**Lancl2 – LanC-like protein 2, Mus musculus [Q9JJK2] (entries 1 to 157 of 314)**

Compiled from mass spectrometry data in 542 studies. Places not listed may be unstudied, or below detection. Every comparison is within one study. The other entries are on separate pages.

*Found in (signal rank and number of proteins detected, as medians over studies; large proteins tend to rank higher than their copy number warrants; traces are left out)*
* round spermatids — #370 of 6100 (2 studies, 280 to 470)
* primary neurons — #580 of 9200 (1 study)
* testis — #450 of 5200 (9 studies, middle half 390 to 560)
* midbrain — #460 of 5100 (1 study)
* corpus callosum — #480 of 5100 (2 studies, 480 to 490)
* prefrontal cortex — #640 of 5600 (4 studies, 340 to 910)
* cortex — #430 of 2500 (5 studies, 290 to 1300)
* blood myeloid cells — #690 of 6000 (1 study)
* cerebral cortex — #620 of 4400 (16 studies, middle half 530 to 750)
* mini-oocytes — #720 of 6000 (1 study)
* brain — #680 of 4400 (46 studies, middle half 600 to 1000)
* ventral tegmental area — #620 of 3200 (1 study)
* dentate gyrus — #760 of 4700 (1 study)
* striatum — #820 of 5100 (9 studies, middle half 760 to 870)
* embryo head — #1000 of 7400 (1 study)
* frontal cortex — #800 of 4200 (3 studies, 480 to 900)
* hippocampus — #790 of 4100 (46 studies, middle half 600 to 940)
* caudate putamen — #470 of 1500 (1 study)
* mixed forebrain culture — #720 of 3300 (1 study)
* thalamus — #910 of 5200 (2 studies, 450 to 1400)
* neural retina — #1000 of 6200 (2 studies, 940 to 1100)
* hippocampal neurons — #1100 of 7300 (2 studies, 850 to 1400)
* medial forebrain bundle — #530 of 1500 (1 study)
* ventral mesencephalon — #550 of 1500 (1 study)
* full-grown oocytes — #830 of 3200 (2 studies, 730 to 930)
* nucleus accumbens — #610 of 1700 (4 studies, 490 to 700)
* retina — #840 of 3000 (14 studies, middle half 700 to 950)
* brainstem — #1100 of 5000 (2 studies, 760 to 1400)
* medial prefrontal cortex — #760 of 2400 (1 study)
* olfactory bulb — #950 of 3600 (3 studies, 640 to 2200)
* cortical neurons — #1100 of 5200 (8 studies, middle half 850 to 1500)
* hypothalamus — #1000 of 3900 (9 studies, middle half 630 to 1000)
* forebrain excitatory neurons — #1100 of 4700 (1 study)
* spinal cord — #930 of 3300 (5 studies, 890 to 1800)
* 2-cell embryo — #800 of 2200 (1 study)
* pancreas — #1500 of 7400 (2 studies, 460 to 2500)
* 1-cell embryo — #870 of 2500 (1 study)
* muscle-tendon junction — #1000 of 3400 (1 study)
* glomeruli — #1800 of 9700 (1 study)
* cortical cultures (Mus musculus with Human alphaherpesvirus 1) — #1200 of 4100 (1 study)
* neuroblastoma tumor — #1700 of 8200 (2 studies, 1300 to 2000)
* cerebellum — #1100 of 3500 (12 studies, middle half 880 to 1300)
* cone photoreceptors — #620 of 1100 (1 study)
* cortical cultures — #1200 of 4200 (1 study)
* rod photoreceptors — #620 of 1100 (1 study)
* MIN6 cells — #1500 of 5600 (2 studies, 1400 to 1700)
* cultured hippocampal neurons — #1400 of 4400 (1 study)
* motor cortex — #940 of 2100 (1 study)
* bone marrow pro/pre-B cells — #1400 of 4200 (1 study)
* oocytes — #1300 of 3600 (4 studies, 1000 to 2900)
* cortico-hippocampal neurons — #1300 of 3800 (1 study)
* inhibitory forebrain neurons — #1300 of 3800 (1 study)
* tendon — #1300 of 3600 (1 study)
* cancer-associated fibroblasts — #1600 of 5500 (1 study)
* skeletal muscle — #1400 of 3800 (9 studies, middle half 1200 to 1700)
* circle of Willis — #1400 of 4000 (1 study)
* glomerular endothelial cells — #1400 of 4000 (1 study)
* cardiac outflow tract — #1800 of 6200 (1 study)
* muscle — #1300 of 3500 (1 study)
* reticulocytes — #1000 of 2000 (1 study)
* cortical neurons (Mus musculus with West Nile virus) — #1600 of 4800 (1 study)
* 4-cell embryo — #1400 of 3600 (2 studies, 790 to 2000)
* retinal progenitor cells — #1600 of 4700 (1 study)
* 8-cell embryo — #1500 of 3900 (2 studies, 920 to 2100)
* MII oocytes — #1700 of 5200 (3 studies, 850 to 2000)
* soleus muscle — #1700 of 4800 (5 studies, 950 to 2300)
* hippocampal CA pyramidal cell layer — #1500 of 3800 (1 study)
* preMegE bone marrow progenitors — #1600 of 4200 (1 study)
* late 2-cell embryo — #1800 of 5200 (2 studies, 1400 to 2200)
* embryonic cerebral cortex — #1900 of 6200 (2 studies, 1900 to 2000)
* cortical GFP-negative cells — #1700 of 4700 (1 study)
* pre-B cells — #1400 of 3100 (1 study)
* lens fiber cells — #1300 of 2300 (1 study)
* oocytes and preimplantation embryos — #1400 of 2600 (1 study)
* late 1-cell embryo — #1900 of 5200 (2 studies, 1500 to 2300)
* head — #2000 of 5800 (1 study)
* forebrain — #1800 of 4700 (2 studies, 1100 to 2600)
* anterior presomitic mesoderm — #2300 of 7500 (1 study)
* mesangial cells — #1600 of 3500 (1 study)
* preCFU-E bone marrow progenitors — #1800 of 4400 (1 study)
* somites — #2400 of 7500 (1 study)
* bone marrow — #2400 of 7600 (2 studies, 2000 to 2900)
* thoracic aorta — #2500 of 7900 (1 study)
* ML-1 cells — #2300 of 7000 (1 study)
* sperm — #1900 of 4600 (2 studies, 1800 to 2000)
* sciatic nerve — #2300 of 6400 (5 studies, 1700 to 2900)
* CLU177 cells — #1800 of 4100 (1 study)
* synovial fluid cells — #1600 of 3100 (1 study)
* pancreatic islets — #2200 of 5900 (5 studies, 1500 to 2500)
* dentate gyrus granule cell layer — #1800 of 3700 (1 study)
* lung tumor — #2000 of 5000 (2 studies, 1100 to 2900)
* embryo — #2100 of 5400 (2 studies, 2000 to 2200)
* posterior presomitic mesoderm — #2500 of 7400 (1 study)
* spleen — #2300 of 6600 (11 studies, middle half 1900 to 2600)
* podocytes — #2200 of 5500 (2 studies, 1200 to 3100)
* gastrocnemius muscle — #1800 of 3800 (4 studies, 1300 to 2000)
* quadriceps muscle — #1900 of 4200 (2 studies, 1800 to 2000)
* neocortex — #2100 of 5100 (1 study)
* nucleus pulposus — #1900 of 4300 (1 study)
* B16 cells — #2200 of 5600 (1 study)
* diaphragm — #2300 of 6100 (1 study)
* lung — #2400 of 6300 (14 studies, middle half 2000 to 2700)
* triceps brachii muscle — #1300 of 2000 (1 study)
* liver endothelial cells — #1900 of 4100 (1 study)
* spleen B cells — #2300 of 5900 (2 studies, 2200 to 2500)
* adipose tissue — #2400 of 6500 (1 study)
* AML cells — #2300 of 5600 (1 study)
* glomerulus — #2200 of 5100 (2 studies, 1900 to 2500)
* brown adipose tissue — #2400 of 6000 (5 studies, 850 to 3300)
* Purkinje cells — #1600 of 2600 (1 study)
* NSC-34 cells — #2500 of 6300 (1 study)
* left ventricle — #2200 of 4800 (3 studies, 2100 to 2300)
* colon — #2800 of 8200 (4 studies, 2000 to 4200)
* RAW264.7 cells (Mus musculus with Streptococcus suis) — #1700 of 2800 (1 study)
* blood progenitor cells — #2900 of 8300 (1 study)
* ovary — #2700 of 6900 (2 studies, 2600 to 2700)
* dorsal root ganglion — #2800 of 7900 (3 studies, 1700 to 3200)
* Ba/F3 cells — #2400 of 5700 (1 study)
* heart infarct border zone — #1700 of 2900 (1 study)
* aorta — #2100 of 4400 (3 studies, 2000 to 2900)
* preosteoclasts — #2500 of 5600 (1 study)
* NIH-3T3 cells — #2300 of 4900 (7 studies, 960 to 3300)
* pancreatic epithelial cells — #2400 of 5400 (1 study)
* MutuDC cells — #2700 of 6400 (1 study)
* hippocampal graft (Homo sapiens with Mus musculus) — #2900 of 7600 (1 study)
* morula — #2200 of 4300 (2 studies, 2100 to 2300)
* lung neutrophils — #2100 of 4000 (2 studies, 1800 to 2500)
* BV-2 cells — #3100 of 8100 (1 study)
* rectus femoris muscle — #1800 of 2700 (1 study)
* bone marrow-derived macrophages — #2700 of 6300 (6 studies, 1100 to 3200)
* pancreatic cancer cells — #2900 of 7100 (1 study)
* Th2 cells — #2900 of 7200 (2 studies, 1600 to 4200)
* thymus — #3100 of 7800 (3 studies, 1200 to 3200)
* brain endothelial cells — #2600 of 5500 (3 studies, 2100 to 3000)
* spermatogonia — #2700 of 5900 (2 studies, 2500 to 2800)
* forearm bone — #2800 of 6400 (1 study)
* large intestine — #3000 of 7300 (1 study)
* epididymal white adipose tissue — #2700 of 6200 (3 studies, 2100 to 4000)
* bone marrow neutrophils — #2200 of 4100 (2 studies, 1800 to 2700)
* colon epithelial cells — #3000 of 7300 (2 studies, 1900 to 4100)
* kidney — #2600 of 5800 (17 studies, middle half 2100 to 3000)
* liver sinusoidal endothelial cells — #2800 of 6500 (1 study)
* heart — #2400 of 4700 (17 studies, middle half 2100 to 2800)
* stomach — #3100 of 7700 (3 studies, 3000 to 3300)
* intestine — #2600 of 5300 (2 studies, 1500 to 3600)
* femur — #2800 of 6200 (1 study)
* gonadal adipose tissue — #2900 of 6400 (1 study)
* astrocytes — #3000 of 6800 (2 studies, 1800 to 4100)
* embryonic fibroblasts — #2900 of 6600 (14 studies, middle half 2300 to 3600)
* spinal cord stem cell cultures — #2500 of 4900 (1 study)
* small intestine — #2800 of 6000 (2 studies, 2100 to 3500)
* B cells — #3000 of 6800 (2 studies, 2900 to 3100)
* marginal zone B cells — #2600 of 4900 (1 study)
* splenic marginal zone B cells — #2600 of 4900 (1 study)
* N9 microglia — #2900 of 6300 (1 study)
* visceral adipose tissue — #3400 of 8700 (1 study)
* subcutaneous adipose tissue — #3400 of 8700 (1 study)